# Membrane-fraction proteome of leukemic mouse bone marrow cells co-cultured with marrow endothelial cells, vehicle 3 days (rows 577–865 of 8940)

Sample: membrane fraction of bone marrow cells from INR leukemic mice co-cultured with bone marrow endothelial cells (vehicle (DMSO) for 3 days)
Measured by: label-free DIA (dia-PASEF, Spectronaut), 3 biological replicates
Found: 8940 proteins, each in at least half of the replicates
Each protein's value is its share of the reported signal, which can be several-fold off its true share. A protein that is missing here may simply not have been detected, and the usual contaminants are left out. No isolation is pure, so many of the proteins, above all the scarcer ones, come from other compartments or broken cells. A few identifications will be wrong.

gene	share (ppm)	usual_location
Emc1	390	endoplasmic reticulum
Fermt3	390	cell projection and podosome
Nup88	390	nucleus and nuclear pore complex
Hmgcl	380	mitochondrion and peroxisome
Acsl1	380	mitochondrion and peroxisome
Ube2n	380	nucleus and cytoplasm
Gls	380	mitochondrion and cytoplasm
Snrnp70	380	nucleus and nucleoplasm
Tm9sf4	380	membrane and Golgi
Nrm	380	nucleus
Clpp	380	mitochondrion
Arpc2	380	cytoplasm and cytoskeleton
Derl1	380	endoplasmic reticulum
Rab10	380	cytoplasmic vesicle membrane and Golgi
Dhodh	380	mitochondrion
Magt1	380	cell membrane and endoplasmic reticulum
Pld4	380	endoplasmic reticulum and Golgi
Atp5me	380	mitochondrion
Stip1	380	cytoplasm and nucleus
Tmem167a	380	Golgi
Sdf2l1	380	endoplasmic reticulum
Vwa5a	370	
Hspa1l	370	
Galns	370	lysosome
Fth1	370	cytoplasm and cytoplasmic vesicle
Nop58	370	nucleus and nucleolus
Letm1	370	mitochondrion
Rpl5	370	cytoplasm and nucleus
Sar1b	370	endoplasmic reticulum and Golgi
Dst	370	cytoplasm and cytoskeleton
Anxa6	370	cytoplasm and melanosome
Fkbp4	370	cytoplasm and cytosol
Mrps34	370	mitochondrion
Cisd2	370	endoplasmic reticulum and mitochondrion
Slc16a1	370	cell membrane and basolateral cell membrane
Rpl13	370	cytoplasm
Xpo1	370	cytoplasm and nucleus
Rbm39	370	nucleus
Arl6ip1	360	endomembrane system and endoplasmic reticulum
Ybx1	360	cytoplasm and nucleus
Ube2d3	360	cell membrane and endosome membrane
Cnpy2	360	endoplasmic reticulum
Nmes1	360	nucleus
Pcca	360	mitochondrion
Tmx4	360	nucleus and endoplasmic reticulum
Man2b1	360	lysosome
Tm9sf2	360	endosome membrane and Golgi
Nes	360	
Ak3	360	mitochondrion
Hk3	360	
Mydgf	360	secreted and endoplasmic reticulum
Etf1	350	cytoplasm
Atp6v0a1	350	cytoplasmic vesicle and clathrin-coated vesicle membrane
Snrpd3	350	cytoplasm and cytosol
Hspa4	350	cytoplasm
Pla2g15	350	secreted and lysosome
Vars1	350	
Slc25a13	350	mitochondrion
Hmox2	350	microsome membrane and endoplasmic reticulum
Itm2b	350	Golgi and cell membrane
Rcc2	350	nucleus and nucleolus
Poldip2	340	mitochondrion and nucleus
Rab21	340	endoplasmic reticulum and Golgi
Snrpa	340	nucleus
Atp6v1e1	340	apical cell membrane and cytoplasmic vesicle
Ndufb3	340	mitochondrion
Arf5	340	Golgi and cytoplasm
Preb	340	endoplasmic reticulum and nucleus
Bub3	340	nucleus and chromosome
Capg	340	nucleus and cytoplasm
Uqcrfs1	340	mitochondrion
Snu13	340	nucleus and nucleolus
Ywhah	330	cytoplasm
Acsl5	330	mitochondrion and endoplasmic reticulum
Ggh	330	secreted and extracellular space
Dnm2	330	cytoplasm and cytoskeleton
Rps9	330	cytoplasm and nucleus
Dnaja2	330	membrane
Ube2i	330	nucleus and cytoplasm
Gpx4	330	mitochondrion and cytoplasm
Oas1a	330	cytoplasm and mitochondrion
Sec63	330	endoplasmic reticulum
Lyn	330	cell membrane and nucleus
Ldlr	330	cell membrane and membrane
Snrpd2	330	cytoplasm and cytosol
Acsl4	330	mitochondrion and peroxisome
Lgmn	320	lysosome
G6pdx	320	cytoplasm and cytosol
Creld1	320	membrane
Vkorc1	320	endoplasmic reticulum
Arf6	320	cytoplasm and cytosol
Rbbp7	320	nucleus
Fen1	320	nucleus and nucleolus
Impdh2	320	cytoplasm and nucleus
Psma3	320	cytoplasm and nucleus
Zmpste24	320	endoplasmic reticulum and nucleus
Mcm4	320	nucleus and chromosome
Sptlc2	320	endoplasmic reticulum
Ndrg1	320	cytoplasm and cytosol
Ppp1ca	320	cytoplasm and nucleus
Fdps	320	cytoplasm
Timm44	320	mitochondrion
Nup210	310	nucleus and nuclear pore complex
Acot1	310	cytoplasm and cytosol
Rps21	310	cytoplasm and cytosol
Psma4	310	cytoplasm and nucleus
Slc6a6	310	cell membrane
Rnh1	310	cytoplasm and nucleus
Rap1a	310	cell membrane and cell junction
Gstm2	310	cytoplasm
Scfd1	310	cytoplasm and endoplasmic reticulum
Sf1	310	nucleus
Nudc	310	cytoplasm and cytoskeleton
Slc2a1	310	cell membrane and photoreceptor inner segment
Ptpn6	310	cytoplasm and nucleus
Ndufa10	310	mitochondrion
Plin2	310	membrane and lipid droplet
Hsd17b7	310	endoplasmic reticulum
Psma6	310	cytoplasm and nucleus
Dhcr24	310	endoplasmic reticulum and Golgi
Gfm1	310	mitochondrion
Naga	300	lysosome
Coro7	300	Golgi and cytoplasmic vesicle
Serpinb1a	300	secreted and cytoplasm
Cand1	300	cytoplasm and nucleus
Emc7	300	endoplasmic reticulum
Tmem263	300	membrane
Suclg2	300	mitochondrion
Opa1	300	mitochondrion
Cnpy3	300	endoplasmic reticulum
Txnl1	300	cytoplasm and nucleus
Erlin1	300	endoplasmic reticulum
Dync1h1	300	cytoplasm and cytoskeleton
Psme1	300	
Gars1	300	cytoplasm and mitochondrion
Dlat	300	mitochondrion
Clptm1	300	membrane
Plch1	300	cytoplasm and membrane
Pigt	300	endoplasmic reticulum
Bst2	300	Golgi and cell membrane
Rpl7	300	cytoplasm
Mif	300	secreted and cytoplasm
Alg5	300	endoplasmic reticulum
Ssb	300	nucleus
Ap2m1	300	cell membrane and membrane
Lmnb2	300	nucleus
Sigmar1	300	nucleus and cytoplasmic vesicle
Ide	290	cytoplasm and cytosol
Numa1	290	nucleus and nucleoplasm
Man2b2	290	secreted
Ergic1	290	endoplasmic reticulum and Golgi
Tomm22	290	mitochondrion
Scamp3	290	membrane
Ppp1cc	290	cytoplasm and nucleus
Prcp	290	lysosome
Ndufb9	290	mitochondrion
Reep5	290	endoplasmic reticulum and sarcoplasmic reticulum membrane
Psmb1	290	cytoplasm and nucleus
Fyn	290	cytoplasm and nucleus
Mtatp8	290	mitochondrion
Dglucy	290	mitochondrion
Cyp51a1	290	endoplasmic reticulum and microsome membrane
Hmgb1	290	nucleus and cytoplasm
Ralb	290	cell membrane and midbody
G3bp1	290	cytoplasm and cytosol
Cpt2	290	mitochondrion
Aldh9a1	290	cytoplasm and cytosol
Ndufb11	290	mitochondrion
Sqle	290	microsome membrane and endoplasmic reticulum
Psmd3	290	
Ddx39b	290	nucleus and cytoplasm
Htra2	290	mitochondrion
Ly6c2	280	cell membrane
Pcyox1l	280	secreted
Sel1l	280	endoplasmic reticulum
Nptn	280	cell membrane and postsynaptic density
Caprin1	280	cytoplasm and cytoplasmic ribonucleoprotein granule
Septin11	280	cytoplasm and cytoskeleton
Pfkp	280	cytoplasm
Slc44a2	280	cell membrane and mitochondrion
Pnp	280	cytoplasm
Pigs	280	endoplasmic reticulum
Nudt21	280	nucleus and cytoplasm
Ethe1	280	cytoplasm and nucleus
Paics	280	
Fdft1	280	endoplasmic reticulum
U2af1	280	nucleus
Arpc1b	280	cytoplasm and cytoskeleton
Aqp1	280	cell membrane
Gba1	280	lysosome
Rpl4	280	cytoplasm
Inpp5d	280	cytoplasm and cell membrane
Sdhc	280	mitochondrion
Tpd52l2	270	
Ptcd3	270	mitochondrion
Gk	270	mitochondrion and nucleus
Rhoa	270	cell membrane and cytoplasm
Cnih4	270	membrane and endoplasmic reticulum
G6pc3	270	endoplasmic reticulum
Trim28	270	nucleus
Ehd1	270	recycling endosome membrane and early endosome membrane
Rab5b	270	cell membrane and early endosome membrane
Pld3	270	endoplasmic reticulum and lysosome
Glod4	270	mitochondrion
Psmd11	270	
Asap2	270	cytoplasm and Golgi
Prpf19	270	nucleus and nucleoplasm
Gstp1	270	cytoplasm and mitochondrion
Tuba4a	270	cytoplasm and cytoskeleton
Rab5a	270	cell membrane and early endosome membrane
Cisd1	270	mitochondrion
Suz12	270	nucleus and chromosome
Anp32b	270	nucleus
Acox1	270	peroxisome
Rpl17	270	cytoplasm
Rhot1	260	mitochondrion
Eif4a3	260	nucleus and cytoplasm
Pir	260	nucleus and cytoplasm
Dnajc11	260	mitochondrion
Manba	260	lysosome
Stim1	260	cell membrane and endoplasmic reticulum
Ndufa12	260	mitochondrion
Cds2	260	endoplasmic reticulum
Vps26a	260	cytoplasm and endosome membrane
Eif2s3x	260	cytoplasm and cytosol
Itga5	260	cell membrane and cell junction
Atad3a	260	mitochondrion
Sptlc1	260	endoplasmic reticulum
Puf60	260	nucleus
Cfl1	260	nucleus and cytoplasm
Copg1	260	cytoplasm and cytosol
Psmb8	260	cytoplasm and nucleus
Stx7	260	early endosome membrane
Vamp3	260	early endosome membrane and recycling endosome membrane
Faf2	260	cytoplasm and lipid droplet
Cdk5rap3	260	endoplasmic reticulum and cytoplasm
Tpp1	260	lysosome and melanosome
Pgam5	260	mitochondrion
Pik3r1	260	
Acly	260	cytoplasm and cytosol
Atp2b1	260	cell membrane and basolateral cell membrane
Raver1	260	nucleus and cytoplasm
U2af2	250	nucleus
Lmna	250	nucleus and nucleoplasm
Sf3b1	250	nucleus
Anxa7	250	
Bicra	250	nucleus
Ptpn1	250	endoplasmic reticulum
Ints6l	250	
Rpl29	250	cytoplasm
Acbd3	250	Golgi and mitochondrion
Rps15	250	cytoplasm
Ywhaq	250	cytoplasm
Trp53i11	250	membrane
Ewsr1	250	nucleus and cytoplasm
H6pd	250	endoplasmic reticulum
Ddrgk1	250	endoplasmic reticulum
Slc39a7	250	endoplasmic reticulum and Golgi
Tmem11	250	mitochondrion
Stt3b	250	endoplasmic reticulum
Odr4	250	membrane
Scarb1	250	cell membrane and membrane
Gart	250	
Aaas	250	nucleus and nuclear pore complex
Lsp1	250	cell membrane
Tmem214	250	endoplasmic reticulum
Ruvbl1	250	nucleus and nucleoplasm
Vasp	250	cytoplasm and cytoskeleton
Cndp2	250	cytoplasm
Srp68	250	cytoplasm and nucleus
Cse1l	250	cytoplasm and nucleus
Comt	250	cytoplasm and cell membrane
Nans	250	cytoplasm
Plscr3	250	mitochondrion and nucleus
Ndufaf2	250	mitochondrion
Scamp2	240	Golgi and recycling endosome membrane
Mtx1	240	mitochondrion
Mapk1	240	cytoplasm and cytoskeleton
Ywhae	240	nucleus and cytoplasm
Rps24	240	cytoplasm and nucleus
Macf1	240	cytoplasm and cytoskeleton
Dcakd	240	
Cdc37	240	cytoplasm
Aprt	240	cytoplasm
Pycard	240	cytoplasm and inflammasome
Atic	240	cytoplasm and cytosol
Ruvbl2	240	nucleus and nucleoplasm
Cacybp	240	nucleus and cytoplasm
Msto1	240	mitochondrion and cytoplasm